# DDX58 (DExD/H-box helicase 58) in Bos taurus

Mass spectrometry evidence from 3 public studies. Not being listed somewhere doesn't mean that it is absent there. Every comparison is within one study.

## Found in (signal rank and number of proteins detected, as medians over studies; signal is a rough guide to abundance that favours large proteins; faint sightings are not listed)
  MDBK cells (Bos taurus with Caprine alphaherpesvirus 1) [#1100 of 3100 (1 study)]
  MDBK cells [#1600 of 3100 (1 study)]
  anterior pituitary [#2000 of 3800 (1 study)]

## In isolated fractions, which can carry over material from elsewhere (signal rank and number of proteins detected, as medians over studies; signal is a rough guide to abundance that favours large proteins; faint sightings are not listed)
  heart, mitochondria [#730 of 3500 (1 study)]